**Thioredoxin like 1 (TXNL1) in Bos taurus [A0A3Q1ME81]**

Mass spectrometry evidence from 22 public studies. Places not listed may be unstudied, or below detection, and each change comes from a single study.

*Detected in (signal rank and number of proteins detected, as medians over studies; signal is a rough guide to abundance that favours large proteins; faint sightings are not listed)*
- arcuate nucleus; no. 420 of 4300 (1 study)
- submandibular gland; no. 440 of 3100 (1 study)
- anterior pituitary; no. 550 of 3800 (1 study)
- testis; no. 640 of 4400 (1 study)
- corpus luteum; no. 410 of 1700 (1 study)
- vitreous humor; no. 400 of 1200 (1 study)
- cumulus cells; no. 550 of 2100 (1 study)
- myoblasts; no. 870 of 4800 (1 study)
- rumen epithelium; no. 810 of 3000 (1 study)
- kidney; no. 1300 of 5200 (1 study)
- cerebral cortex; no. 610 of 1200 (1 study)
- granulosa cells; no. 1100 of 4100 (1 study)
- skeletal muscle; no. 560 of 940 (1 study)
- blastocyst; no. 860 of 2200 (2 studies, 680 to 1000)
- endometrial epithelial cells; no. 850 of 1700 (1 study)
- sperm; no. 1000 of 2500 (1 study)
- MDBK cells; no. 1700 of 3100 (1 study)
- MDBK cells (Bos taurus with Caprine alphaherpesvirus 1); no. 1700 of 3100 (1 study)

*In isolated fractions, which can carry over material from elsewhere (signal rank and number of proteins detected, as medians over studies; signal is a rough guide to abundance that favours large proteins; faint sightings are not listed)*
- lens cortex, insoluble fraction; no. 290 of 1200 (1 study)
- ovarian medulla, decellularized extracellular matrix; no. 400 of 2200 (1 study)
- oviduct, decellularized extracellular matrix; no. 510 of 2500 (1 study)
- ovarian cortex, decellularized extracellular matrix; no. 480 of 1900 (1 study)
- endometrium, decellularized extracellular matrix; no. 510 of 1900 (1 study)

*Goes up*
- blastocyst vs 8-12 cell stage — pools of 4 in vivo-developed embryos from Holstein donor cows — 6.4× (n=4)

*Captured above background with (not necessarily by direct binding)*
- anti-alpha4s pull-down vs OX8 control antibody pull-down — immunoprecipitates from bovine testis — 4.1× (n=4)

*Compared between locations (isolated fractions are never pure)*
- outer cortex region 1 vs outer cortex region 2 — insoluble fraction of lens cortex fiber cells from bovine lenses — 1.7× lower (n=4)